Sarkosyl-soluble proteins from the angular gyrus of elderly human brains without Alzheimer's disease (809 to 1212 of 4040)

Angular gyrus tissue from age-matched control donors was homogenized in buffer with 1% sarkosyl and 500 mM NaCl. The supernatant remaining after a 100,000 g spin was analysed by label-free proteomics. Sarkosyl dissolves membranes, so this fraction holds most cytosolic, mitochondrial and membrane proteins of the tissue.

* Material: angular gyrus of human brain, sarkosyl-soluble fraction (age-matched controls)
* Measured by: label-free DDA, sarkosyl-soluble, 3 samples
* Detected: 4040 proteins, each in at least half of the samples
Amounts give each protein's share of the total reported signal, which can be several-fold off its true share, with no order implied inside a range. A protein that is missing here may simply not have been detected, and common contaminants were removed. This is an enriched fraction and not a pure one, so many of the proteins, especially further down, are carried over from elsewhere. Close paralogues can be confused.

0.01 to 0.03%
gene	protein	usual_location
A2M	Alpha-2-macroglobulin	secreted
AAK1	AP2-associated protein kinase 1	cell membrane and membrane
AASDHPPT	L-aminoadipate-semialdehyde dehydrogenase-phosphopantetheinyl transferase	cytoplasm and cytosol
ABHD12	Lysophosphatidylserine lipase ABHD12	endoplasmic reticulum
ABLIM1	Actin-binding LIM protein 1	cytoplasm and cytoskeleton
ACAA1	3-ketoacyl-CoA thiolase, peroxisomal	peroxisome
ACAD9	Complex I assembly factor ACAD9, mitochondrial	mitochondrion
ACADSB	Short/branched chain specific acyl-CoA dehydrogenase, mitochondrial	mitochondrion
ACSS1	Acetyl-coenzyme A synthetase 2-like, mitochondrial	mitochondrion
ACTBL2	Beta-actin-like protein 2	cytoplasm and cytoskeleton
ACTR1B	Beta-centractin	cytoplasm and cytoskeleton
ACTR3B	Actin-related protein 3B	cytoplasm and cytoskeleton
ADAP1	Arf-GAP with dual PH domain-containing protein 1	nucleus and cytoplasm
ADCY1	Adenylate cyclase type 1	membrane and cell membrane
AGL	Glycogen debranching enzyme	cytoplasm
AHCY	Adenosylhomocysteinase	cytoplasm and melanosome
AHSA1	Activator of 90 kDa heat shock protein ATPase homolog 1	cytoplasm and cytosol
AK3	GTP:AMP phosphotransferase AK3, mitochondrial	mitochondrion
AK4	Adenylate kinase 4, mitochondrial	mitochondrion
AKR7A2	Aflatoxin B1 aldehyde reductase member 2	mitochondrion and Golgi
ALAD	Delta-aminolevulinic acid dehydratase	cytoplasm and cytosol
ALDH1B1	Aldehyde dehydrogenase X, mitochondrial	mitochondrion
ANK1	Ankyrin-1	cytoplasm and cytoskeleton
ANKS1B	Ankyrin repeat and sterile alpha motif domain-containing protein 1B	cytoplasm and nucleus
ANXA1	Annexin A1	nucleus and cytoplasm
ANXA11	Annexin A11	cytoplasm and melanosome
ANXA2	Annexin A2	secreted and extracellular space
ANXA7	Annexin A7	
APOD	Apolipoprotein D	secreted
APOO	MICOS complex subunit MIC26	mitochondrion and secreted
APOOL	MICOS complex subunit MIC27	mitochondrion
APP	Amyloid-beta precursor protein	cell membrane and membrane
APPL1	DCC-interacting protein 13-alpha	early endosome membrane and nucleus
ARF1	ADP-ribosylation factor 1	Golgi and synapse
ARF3	ADP-ribosylation factor 3	Golgi and cytoplasm
ARF4	ADP-ribosylation factor 4	Golgi and membrane
ARF5	ADP-ribosylation factor 5	Golgi and cytoplasm
ARF6	ADP-ribosylation factor 6	cytoplasm and cytosol
ARFGEF3	Brefeldin A-inhibited guanine nucleotide-exchange protein 3	cytoplasm and cytoplasmic vesicle
ARHGAP26	Rho GTPase-activating protein 26	endosome membrane and cytoplasm
ARHGDIA	Rho GDP-dissociation inhibitor 1	cytoplasm
ARL2	ADP-ribosylation factor-like protein 2	mitochondrion and cytoplasm
ATAD3A	ATPase family AAA domain-containing protein 3A	mitochondrion
ATP1B3	Sodium/potassium-transporting ATPase subunit beta-3	apical cell membrane and basolateral cell membrane
ATP5MK	ATP synthase F(0) complex subunit k, mitochondrial	mitochondrion
BCAM	Basal cell adhesion molecule	cell membrane
BCAS3	BCAS3 microtubule associated cell migration factor	nucleus and cytoplasm
BLVRA	Biliverdin reductase A	cytoplasm and cytosol
BLVRB	Flavin reductase (NADPH)	cytoplasm
BPNT1	3'(2'),5'-bisphosphate nucleotidase 1	
BSG	Basigin	melanosome and cell membrane
C1QBP	Complement component 1 Q subcomponent-binding protein, mitochondrial	mitochondrion and nucleus
C2CD5	C2 domain-containing protein 5	cytoplasmic vesicle membrane and cytoplasm
C3	Complement C3	secreted and cell surface
CACNA2D2	Voltage-dependent calcium channel subunit alpha-2/delta-2	membrane
CADM1	Cell adhesion molecule 1	cell membrane and synapse
CAMK1D	Calcium/calmodulin-dependent protein kinase type 1D	cytoplasm and nucleus
CAMKK1	Calcium/calmodulin-dependent protein kinase kinase 1	cytoplasm and nucleus
CAMKK2	Calcium/calmodulin-dependent protein kinase kinase 2	nucleus and cytoplasm
CAPN2	Calpain-2 catalytic subunit	cytoplasm and cell membrane
CAPZA2	F-actin-capping protein subunit alpha-2	
CASK	Peripheral plasma membrane protein CASK	nucleus and cytoplasm
CDC37	Hsp90 co-chaperone Cdc37	cytoplasm
CDC42BPB	Serine/threonine-protein kinase MRCK beta	cytoplasm and cell membrane
CDH2	Cadherin-2	cell membrane and sarcolemma
CLIC4	Chloride intracellular channel protein 4	cytoplasm and cytoskeleton
CLSTN1	Calsyntenin-1	postsynaptic cell membrane and endoplasmic reticulum
COASY	Bifunctional coenzyme A synthase	cytoplasm and mitochondrion
COL18A1	Collagen alpha-1(XVIII) chain	secreted and extracellular space
COPS3	COP9 signalosome complex subunit 3	cytoplasm and nucleus
COTL1	Coactosin-like protein	cytoplasm and cytoskeleton
COX6B1	Cytochrome c oxidase subunit 6B1	mitochondrion
CPNE3	Copine-3	nucleus and cytoplasm
CPT1A	Carnitine O-palmitoyltransferase 1, liver isoform	mitochondrion
CRKL	Crk-like protein	
CSDE1	Cold shock domain-containing protein E1	cytoplasm and stress granule
CSNK2A1	Casein kinase II subunit alpha	nucleus
CTBP1	C-terminal-binding protein 1	cytoplasm and nucleus
CTNND1	Catenin delta-1	cell junction and adherens junction
CTPS1	CTP synthase 1	cytoplasm and cytosol
CUL2	Cullin-2	nucleus
CUL3	Cullin-3	nucleus and Golgi
CYB5R1	NADH-cytochrome b5 reductase 1	membrane
CYRIA	CYFIP-related Rac1 interactor A	membrane
CYRIB	CYFIP-related Rac1 interactor B	membrane and mitochondrion
DBN1	Drebrin	cytoplasm and cell projection
DBT	Lipoamide acyltransferase component of branched-chain alpha-keto acid dehydrogenase complex, mitochondrial	mitochondrion
DCLK2	Serine/threonine-protein kinase DCLK2	cytoplasm and cytoskeleton
DCTN4	Dynactin subunit 4	cytoplasm and cytoskeleton
DDOST	Dolichyl-diphosphooligosaccharide--protein glycosyltransferase 48 kDa subunit	endoplasmic reticulum
DDX39B	Spliceosome RNA helicase DDX39B	nucleus and cytoplasm
DDX3X	ATP-dependent RNA helicase DDX3X	cell membrane and nucleus
DES	Desmin	cytoplasm and myofibril
DHRS7	Dehydrogenase/reductase SDR family member 7	endoplasmic reticulum
DIP2B	Disco-interacting protein 2 homolog B	cell projection and dendrite
DIRAS2	GTP-binding protein Di-Ras2	cell membrane
DLG1	Disks large homolog 1	cell membrane and basolateral cell membrane
DLG2	Disks large homolog 2	cell membrane and postsynaptic density
DNAJB1	DnaJ homolog subfamily B member 1	cytoplasm and nucleus
DNAJB2	DnaJ homolog subfamily B member 2	cytoplasm and nucleus
DNAJB4	DnaJ homolog subfamily B member 4	cytoplasm and cell membrane
DNM2	Dynamin-2	cytoplasm and cytoskeleton
DTD1	D-aminoacyl-tRNA deacylase 1	nucleus and cytoplasm
DUSP3	Dual specificity protein phosphatase 3	nucleus and cytoplasm
DYNC1LI2	Cytoplasmic dynein 1 light intermediate chain 2	cytoplasm and cytoskeleton
DYNLL2	Dynein light chain 2, cytoplasmic	cytoplasm and cytoskeleton
EDIL3	EGF-like repeat and discoidin I-like domain-containing protein 3	secreted
EHD2	EH domain-containing protein 2	cell membrane and membrane
EIF3A	Eukaryotic translation initiation factor 3 subunit A	cytoplasm
EIF4H	Eukaryotic translation initiation factor 4H	cytoplasm and perinuclear region
EIF5	Eukaryotic translation initiation factor 5	cytoplasm
EIF5A	Eukaryotic translation initiation factor 5A-1	cytoplasm and nucleus
ELAVL1	ELAV-like protein 1	cytoplasm and nucleus
ENOPH1	Enolase-phosphatase E1	cytoplasm and nucleus
ENPP6	Glycerophosphocholine cholinephosphodiesterase ENPP6	cell membrane
EPHA4	Ephrin type-A receptor 4	cell membrane and cell projection
ERP29	Endoplasmic reticulum resident protein 29	endoplasmic reticulum and melanosome
ETFB	Electron transfer flavoprotein subunit beta	mitochondrion
ETFDH	Electron transfer flavoprotein-ubiquinone oxidoreductase, mitochondrial	mitochondrion
EXOC2	Exocyst complex component 2	midbody and midbody ring
F3	Tissue factor	membrane and secreted
FABP3	Fatty acid-binding protein, heart	cytoplasm
FARP1	FERM, ARHGEF and pleckstrin domain-containing protein 1	cell membrane and synapse
FECH	Ferrochelatase, mitochondrial	mitochondrion
FGG	Fibrinogen gamma chain	secreted
FKBP1A	Peptidyl-prolyl cis-trans isomerase FKBP1A	cytoplasm and cytosol
FKBP8	Peptidyl-prolyl cis-trans isomerase FKBP8	mitochondrion
FLNC	Filamin-C	cytoplasm and membrane
FMNL2	Formin-like protein 2	cytoplasm
G3BP2	Ras GTPase-activating protein-binding protein 2	cytoplasm and stress granule
GABBR1	Gamma-aminobutyric acid type B receptor subunit 1	cell membrane and postsynaptic cell membrane
GART	Trifunctional purine biosynthetic protein adenosine-3	
GCDH	Glutaryl-CoA dehydrogenase, mitochondrial	mitochondrion
GCLC	Glutamate--cysteine ligase catalytic subunit	
GIT1	ARF GTPase-activating protein GIT1	cytoplasm and synapse
GJA1	Gap junction alpha-1 protein	cell membrane and cell junction
GK	Glycerol kinase	mitochondrion and nucleus
GLO1	Lactoylglutathione lyase	
GLOD4	Glyoxalase domain-containing protein 4	mitochondrion
GNA13	Guanine nucleotide-binding protein subunit alpha-13	cell membrane and melanosome
GNB4	Guanine nucleotide-binding protein subunit beta-4	
GNL1	Guanine nucleotide-binding protein-like 1	
GPM6B	Neuronal membrane glycoprotein M6-b	cell membrane
GPR158	Metabotropic glycine receptor	cell membrane and postsynaptic cell membrane
GPR37L1	G-protein coupled receptor 37-like 1	cell membrane and cell projection
GPS1	COP9 signalosome complex subunit 1	cytoplasm and nucleus
GSK3A	Glycogen synthase kinase-3 alpha	
GSR	Glutathione reductase, mitochondrial	mitochondrion and cytoplasm
GSS	Glutathione synthetase	
GUCY1A2	Guanylate cyclase soluble subunit alpha-2	cytoplasm
GUCY1B1	Guanylate cyclase soluble subunit beta-1	cytoplasm
H1-0	Histone H1.0	nucleus and chromosome
H2AC21	Histone H2A type 2-B	nucleus and chromosome
H3-3A	Histone H3.3	nucleus and chromosome
HAPLN4	Hyaluronan and proteoglycan link protein 4	secreted and extracellular space
HEBP1	Heme-binding protein 1	cytoplasm
HEPACAM	Hepatic and glial cell adhesion molecule	cytoplasm and cell membrane
HIBADH	3-hydroxyisobutyrate dehydrogenase, mitochondrial	mitochondrion
HIBCH	3-hydroxyisobutyryl-CoA hydrolase, mitochondrial	mitochondrion
HIGD1A	HIG1 domain family member 1A, mitochondrial	mitochondrion
HNRNPC	Heterogeneous nuclear ribonucleoproteins C1/C2	nucleus
HOMER1	Homer protein homolog 1	cytoplasm and postsynaptic density
HP	Haptoglobin	secreted
HSDL2	Hydroxysteroid dehydrogenase-like protein 2	peroxisome and mitochondrion
HTRA2	Serine protease HTRA2, mitochondrial	mitochondrion and endoplasmic reticulum
IGKC	Immunoglobulin kappa constant	secreted and cell membrane
IGSF21	Immunoglobulin superfamily member 21	postsynaptic cell membrane
IPO7	Importin-7	cytoplasm and nucleus
IPO9	Importin-9	cytoplasm and nucleus
IQSEC2	IQ motif and SEC7 domain-containing protein 2	cytoplasm
KIF1A	Kinesin-like protein KIF1A	cytoplasm and cytoskeleton
KIF3A	Kinesin-like protein KIF3A	cytoplasm and cytoskeleton
KYAT3	Kynurenine--oxoglutarate transaminase 3	
LAMP1	Lysosome-associated membrane glycoprotein 1	lysosome and endosome membrane
LARS1	Leucine--tRNA ligase, cytoplasmic	cytoplasm
LGI3	Leucine-rich repeat LGI family member 3	secreted and cytoplasmic vesicle
LMNB2	Lamin-B2	nucleus
LRRC8A	Volume-regulated anion channel subunit LRRC8A	cell membrane and lysosome
LTA4H	Leukotriene A-4 hydrolase	cytoplasm
LY6E	Lymphocyte antigen 6E	cell membrane
LY6H	Lymphocyte antigen 6H	cell membrane
MAL2	Protein MAL2	cell membrane and apical cell membrane
MAP1S	Microtubule-associated protein 1S	nucleus and cytoplasm
MAPK8IP3	C-Jun-amino-terminal kinase-interacting protein 3	cytoplasm and Golgi
MARS1	Methionine--tRNA ligase, cytoplasmic	cytoplasm and cytosol
MFN2	Mitofusin-2	mitochondrion
MICOS10	MICOS complex subunit MIC10	mitochondrion
MICOS13	MICOS complex subunit MIC13	mitochondrion
MINK1	Misshapen-like kinase 1	cytoplasm and postsynaptic density
MLC1	Membrane protein MLC1	membrane and cell membrane
MPC1	Mitochondrial pyruvate carrier 1	mitochondrion
MPI	Mannose-6-phosphate isomerase	cytoplasm
MPP1	55 kDa erythrocyte membrane protein	cell membrane and cell projection
MROH1	Maestro heat-like repeat-containing protein family member 1	lysosome
MT-CO1	Cytochrome c oxidase subunit 1	mitochondrion
MT-ND1	NADH-ubiquinone oxidoreductase chain 1	mitochondrion
MUC19	Mucin-19	secreted
MVP	Major vault protein	cytoplasm and nucleus
MYH14	Myosin-14	
MYO1C	Unconventional myosin-Ic	cytoplasm and nucleus
NCKIPSD	NCK-interacting protein with SH3 domain	nucleus
NDRG4	Protein NDRG4	cytoplasm and cytosol
NDUFA13	NADH dehydrogenase [ubiquinone] 1 alpha subcomplex subunit 13	mitochondrion and nucleus
NDUFA2	NADH dehydrogenase [ubiquinone] 1 alpha subcomplex subunit 2	mitochondrion
NDUFA4	Cytochrome c oxidase subunit NDUFA4	mitochondrion
NDUFA5	NADH dehydrogenase [ubiquinone] 1 alpha subcomplex subunit 5	mitochondrion
NDUFB10	NADH dehydrogenase [ubiquinone] 1 beta subcomplex subunit 10	mitochondrion
NDUFB4	NADH dehydrogenase [ubiquinone] 1 beta subcomplex subunit 4	mitochondrion
NDUFB5	NADH dehydrogenase [ubiquinone] 1 beta subcomplex subunit 5, mitochondrial	mitochondrion
NDUFB9	NADH dehydrogenase [ubiquinone] 1 beta subcomplex subunit 9	mitochondrion
NDUFV2	NADH dehydrogenase [ubiquinone] flavoprotein 2, mitochondrial	mitochondrion
NECTIN1	Nectin-1	cell membrane and cell junction
NF1	Neurofibromin	nucleus and nucleolus
NME1	Nucleoside diphosphate kinase A	cytoplasm and nucleus
NMT1	Glycylpeptide N-tetradecanoyltransferase 1	cytoplasm and cytosol
NOMO3	BOS complex subunit NOMO3	endoplasmic reticulum
NPM1	Nucleophosmin	nucleus and nucleolus
NRBP1	Nuclear receptor-binding protein	cytoplasm and cell cortex
NT5DC3	5'-nucleotidase domain-containing protein 3	
NT5E	5'-nucleotidase	cell membrane
OAT	Ornithine aminotransferase, mitochondrial	mitochondrion
OCRL	Inositol polyphosphate 5-phosphatase OCRL	cytoplasmic vesicle and phagosome membrane
OGA	Protein O-GlcNAcase	nucleus and cytoplasm
PAICS	Bifunctional phosphoribosylaminoimidazole carboxylase/phosphoribosylaminoimidazole succinocarboxamide synthetase	
PAK1	Serine/threonine-protein kinase PAK 1	cytoplasm and cell junction
PALM	Paralemmin-1	cell membrane and cell projection
PALS2	Protein PALS2	membrane
PANK4	4'-phosphopantetheine phosphatase	cytoplasm
PCCA	Propionyl-CoA carboxylase alpha chain, mitochondrial	mitochondrion
PCDH9	Protocadherin-9	cell membrane
PCLO	Protein piccolo	presynaptic active zone
PCYOX1L	Prenylcysteine oxidase 1-like	secreted
PCYT2	Ethanolamine-phosphate cytidylyltransferase	
PDE1B	Dual specificity calcium/calmodulin-dependent 3',5'-cyclic nucleotide phosphodiesterase 1B	cytoplasm and cytosol
PDK3	[Pyruvate dehydrogenase (acetyl-transferring)] kinase isozyme 3, mitochondrial	mitochondrion
PGRMC1	Membrane-associated progesterone receptor component 1	microsome membrane and smooth endoplasmic reticulum membrane
PHYHIPL	Phytanoyl-CoA hydroxylase-interacting protein-like	
PIK3R4	Phosphoinositide 3-kinase regulatory subunit 4	late endosome and cytoplasmic vesicle
PIP4K2A	Phosphatidylinositol 5-phosphate 4-kinase type-2 alpha	cell membrane and nucleus
PITRM1	Presequence protease, mitochondrial	mitochondrion
PLCD1	1-phosphatidylinositol 4,5-bisphosphate phosphodiesterase delta-1	
PLD3	5'-3' exonuclease PLD3	endoplasmic reticulum and lysosome
PLXNB2	Plexin-B2	cell membrane
PMP2	Myelin P2 protein	cytoplasm
PON2	Serum paraoxonase/arylesterase 2	membrane
POR	NADPH--cytochrome P450 reductase	endoplasmic reticulum
PPFIA3	Liprin-alpha-3	cytoplasm and cytoplasmic vesicle
PPP1CB	Serine/threonine-protein phosphatase PP1-beta catalytic subunit	cytoplasm and nucleus
PPP2R2A	Serine/threonine-protein phosphatase 2A 55 kDa regulatory subunit B alpha isoform	
PPP2R5D	Serine/threonine-protein phosphatase 2A 56 kDa regulatory subunit delta isoform	cytoplasm and nucleus
PPP2R5E	Serine/threonine-protein phosphatase 2A 56 kDa regulatory subunit epsilon isoform	cytoplasm
PPP3CB	Serine/threonine-protein phosphatase 2B catalytic subunit beta isoform	cytoplasm
PPP3R1	Calcineurin subunit B type 1	cytoplasm and cytosol
PPT1	Palmitoyl-protein thioesterase 1	lysosome and secreted
PRKAG1	5'-AMP-activated protein kinase subunit gamma-1	
PRKAR1A	cAMP-dependent protein kinase type I-alpha regulatory subunit	cell membrane
PRKAR2A	cAMP-dependent protein kinase type II-alpha regulatory subunit	cytoplasm and cell membrane
PRKRA	Interferon-inducible double-stranded RNA-dependent protein kinase activator A	cytoplasm and perinuclear region
PRPS1	Ribose-phosphate pyrophosphokinase 1	
PSAP	Prosaposin	lysosome and secreted
PSMC2	26S proteasome regulatory subunit 7	cytoplasm
PSMC3	26S proteasome regulatory subunit 6A	cytoplasm and nucleus
PSMC4	26S proteasome regulatory subunit 6B	cytoplasm and nucleus
PSMD3	26S proteasome non-ATPase regulatory subunit 3	
PTGES3	Prostaglandin E synthase 3	cytoplasm
PTK2B	Protein-tyrosine kinase 2-beta	cytoplasm and perinuclear region
PTPN11	Tyrosine-protein phosphatase non-receptor type 11	cytoplasm and nucleus
PTPRA	Receptor-type tyrosine-protein phosphatase alpha	cell membrane and cell junction
PTPRD	Receptor-type tyrosine-protein phosphatase delta	membrane
PTPRS	Receptor-type tyrosine-protein phosphatase S	cell membrane and cell projection
QARS1	Glutamine--tRNA ligase	cytoplasm and cytosol
RAB10	Ras-related protein Rab-10	cytoplasmic vesicle membrane and Golgi
RAB1A	Ras-related protein Rab-1A	Golgi and endoplasmic reticulum
RAB27B	Ras-related protein Rab-27B	membrane and late endosome
RAB3C	Ras-related protein Rab-3C	cell membrane
RAB3GAP1	Rab3 GTPase-activating protein catalytic subunit	cytoplasm and endoplasmic reticulum
RAB3GAP2	Rab3 GTPase-activating protein non-catalytic subunit	cytoplasm and endoplasmic reticulum
RALGAPB	Ral GTPase-activating protein subunit beta	
RANGAP1	Ran GTPase-activating protein 1	cytoplasm and nucleus
RAP1GAP	Rap1 GTPase-activating protein 1	Golgi
RAP1GAP2	Rap1 GTPase-activating protein 2	cytoplasm and perinuclear region
RAPGEF2	Rap guanine nucleotide exchange factor 2	cytoplasm and perinuclear region
RDH11	Retinol dehydrogenase 11	endoplasmic reticulum
RDH14	Retinol dehydrogenase 14	
REEP5	Receptor expression-enhancing protein 5	endoplasmic reticulum and sarcoplasmic reticulum membrane
RELCH	RAB11-binding protein RELCH	recycling endosome and Golgi
RGS7	Regulator of G-protein signaling 7	cytoplasm and cytosol
RHEB	GTP-binding protein Rheb	endomembrane system and lysosome
RHOT1	Mitochondrial Rho GTPase 1	mitochondrion
RIDA	2-iminobutanoate/2-iminopropanoate deaminase	cytoplasm and nucleus
RMDN3	Regulator of microtubule dynamics protein 3	mitochondrion and cytoplasm
ROCK2	Rho-associated protein kinase 2	cytoplasm and cell membrane
ROGDI	Protein rogdi homolog	nucleus and presynapse
RPL13A	Large ribosomal subunit protein uL13	cytoplasm
RPL14	Large ribosomal subunit protein eL14	cytoplasm
RPL15	Large ribosomal subunit protein eL15	cytoplasm
RPL18	Large ribosomal subunit protein eL18	cytoplasm and cytosol
RPL21	Large ribosomal subunit protein eL21	cytoplasm and cytosol
RPL22	Large ribosomal subunit protein eL22	cytoplasm
RPL27A	Large ribosomal subunit protein uL15	cytoplasm
RPL28	Large ribosomal subunit protein eL28	cytoplasm
RPL3	Large ribosomal subunit protein uL3	nucleus and nucleolus
RPL30	Large ribosomal subunit protein eL30	cytoplasm
RPL35	Large ribosomal subunit protein uL29	cytoplasm
RPL5	Large ribosomal subunit protein uL18	cytoplasm and nucleus
RPL8	Large ribosomal subunit protein uL2	cytoplasm
RPN1	Dolichyl-diphosphooligosaccharide--protein glycosyltransferase subunit 1	endoplasmic reticulum and melanosome
RPN2	Dolichyl-diphosphooligosaccharide--protein glycosyltransferase subunit 2	endoplasmic reticulum
RPS15A	Small ribosomal subunit protein uS8	cytoplasm and nucleus
RPS17	Small ribosomal subunit protein eS17	cytoplasm and nucleus
RPS18	Small ribosomal subunit protein uS13	cytoplasm
RPS25	Small ribosomal subunit protein eS25	cytoplasm
RPS6	Small ribosomal subunit protein eS6	cytoplasm and nucleus
RPS7	Small ribosomal subunit protein eS7	cytoplasm and cytoskeleton
RTCA	RNA 3'-terminal phosphate cyclase	nucleus and nucleoplasm
RTN3	Reticulon-3	endoplasmic reticulum and Golgi
RUFY3	Protein RUFY3	cytoplasm and endomembrane system
RUVBL1	RuvB-like 1	nucleus and nucleoplasm
RUVBL2	RuvB-like 2	nucleus and nucleoplasm
SAR1A	Small COPII coat GTPase SAR1A	endoplasmic reticulum and Golgi
SARS1	Serine--tRNA ligase, cytoplasmic	cytoplasm and nucleus
SARS2	Serine--tRNA ligase, mitochondrial	mitochondrion
SCARB2	Lysosome membrane protein 2	lysosome
SCYL1	N-terminal kinase-like protein	cytoplasm and cytoskeleton
SDCBP	Syntenin-1	cell junction and focal adhesion
SDHC	Succinate dehydrogenase cytochrome b560 subunit, mitochondrial	mitochondrion
SEC23A	Protein transport protein Sec23A	cytoplasmic vesicle and copii-coated vesicle membrane
SEPTIN6	Septin-6	cytoplasm and cytoskeleton
SET	Protein SET	cytoplasm and cytosol
SF3B1	Splicing factor 3B subunit 1	nucleus
SF3B3	Splicing factor 3B subunit 3	nucleus
SFXN5	Sideroflexin-5	mitochondrion
SH3BGRL	Adapter SH3BGRL	cytoplasm and cytosol
SHANK3	SH3 and multiple ankyrin repeat domains protein 3	cytoplasm and postsynaptic density
SHMT2	Serine hydroxymethyltransferase, mitochondrial	mitochondrion and cytoplasm
SLC17A7	Vesicular glutamate transporter 1	cytoplasmic vesicle and secretory vesicle
SLC1A4	Neutral amino acid transporter A	membrane and melanosome
SLC25A1	Tricarboxylate transport protein, mitochondrial	mitochondrion
SLC25A46	Mitochondrial outer membrane protein SLC25A46	mitochondrion
SLC30A3	Probable proton-coupled zinc antiporter SLC30A3	cytoplasmic vesicle and secretory vesicle
SLC6A1	Sodium- and chloride-dependent GABA transporter 1	cell membrane and presynapse
SNPH	Syntaphilin	membrane and synapse
SNRNP200	U5 small nuclear ribonucleoprotein 200 kDa helicase	nucleus
SNX27	Sorting nexin-27	early endosome membrane and cytoplasm
SNX3	Sorting nexin-3	early endosome and cytoplasmic vesicle
SORBS1	Sorbin and SH3 domain-containing protein 1	cell junction and adherens junction
SORBS2	Sorbin and SH3 domain-containing protein 2	cytoplasm and perinuclear region
SORT1	Sortilin	Golgi and endosome membrane
SPTB	Spectrin beta chain, erythrocytic	cytoplasm and cytoskeleton
SRGAP3	SLIT-ROBO Rho GTPase-activating protein 3	
SRP14	Signal recognition particle 14 kDa protein	cytoplasm
SRSF7	Serine/arginine-rich splicing factor 7	nucleus and cytoplasm
SSBP1	Single-stranded DNA-binding protein, mitochondrial	mitochondrion
STRAP	Serine-threonine kinase receptor-associated protein	cytoplasm and nucleus
STX12	Syntaxin-12	endosome membrane and Golgi
STXBP6	Syntaxin-binding protein 6	cytoplasm and membrane
SYNE1	Nesprin-1	nucleus and cytoplasm
SYNPO	Synaptopodin	cytoplasm and cytoskeleton
SYNPR	Synaptoporin	cytoplasmic vesicle and secretory vesicle
SYP	Synaptophysin	cytoplasmic vesicle and secretory vesicle
TAGLN	Transgelin	cytoplasm
TAMM41	Phosphatidate cytidylyltransferase, mitochondrial	mitochondrion
TARDBP	TAR DNA-binding protein 43	nucleus and cytoplasm
TBC1D24	TBC1 domain family member 24	cell membrane and cytoplasm
TBCB	Tubulin-folding cofactor B	cytoplasm and cytoskeleton
TFAM	Transcription factor A, mitochondrial	mitochondrion
THY1	Thy-1 membrane glycoprotein	cell membrane
TJP1	Tight junction protein 1	cell membrane and cell junction
TJP2	Tight junction protein 2	cell junction and adherens junction
TMEM126A	Transmembrane protein 126A	mitochondrion
TMEM30A	Cell cycle control protein 50A	membrane and cell membrane
TMEM33	Transmembrane protein 33	endoplasmic reticulum and melanosome
TMT1A	Thiol S-methyltransferase TMT1A	lipid droplet and endoplasmic reticulum
TMX3	Protein disulfide-isomerase TMX3	endoplasmic reticulum
TNPO2	Transportin-2	cytoplasm and nucleus
TOLLIP	Toll-interacting protein	cytoplasm and endosome
TOMM40L	Mitochondrial import receptor subunit TOM40B	mitochondrion
TPP2	Tripeptidyl-peptidase 2	cytoplasm and nucleus
TPT1	Translationally-controlled tumor protein	cytoplasm
TRA2B	Transformer-2 protein homolog beta	nucleus
TRAPPC9	Trafficking protein particle complex subunit 9	Golgi and endoplasmic reticulum
TSC2	Tuberin	lysosome and cytoplasm
TTC7B	Tetratricopeptide repeat protein 7B	cytoplasm and cytosol
TTN	Titin	cytoplasm and nucleus
TUBB4B	Tubulin beta-4B chain	cytoplasm and cytoskeleton
TUBG1	Tubulin gamma-1 chain	cytoplasm and cytoskeleton
TWF2	Twinfilin-2	cytoplasm and cytoskeleton
TXNDC5	Thioredoxin domain-containing protein 5	endoplasmic reticulum
TXNRD1	Thioredoxin reductase 1, cytoplasmic	cytoplasm and nucleus
UBE2O	(E3-independent) E2 ubiquitin-conjugating enzyme	cytoplasm and nucleus
UNC13A	Protein unc-13 homolog A	cytoplasm and cell membrane
UPF1	Regulator of nonsense transcripts 1	cytoplasm and p-body
USP9X	Ubiquitin carboxyl-terminal hydrolase 9X	cytoplasm and cytosol
VAC14	Protein VAC14 homolog	endosome membrane and microsome membrane
VAPA	Vesicle-associated membrane protein-associated protein A	endoplasmic reticulum and cell membrane
VPS26B	Vacuolar protein sorting-associated protein 26B	cytoplasm and membrane
VPS45	Vacuolar protein sorting-associated protein 45	Golgi and endosome membrane
VPS51	Vacuolar protein sorting-associated protein 51 homolog	Golgi and recycling endosome
VPS52	Vacuolar protein sorting-associated protein 52 homolog	Golgi and endosome membrane
VPS53	Vacuolar protein sorting-associated protein 53 homolog	Golgi and endosome membrane
WARS1	Tryptophan--tRNA ligase, cytoplasmic	cytoplasm
WBP2	WW domain-binding protein 2	cytoplasm and nucleus
WFS1	Wolframin	endoplasmic reticulum and cytoplasmic vesicle
YARS1	Tyrosine--tRNA ligase, cytoplasmic	cytoplasm and nucleus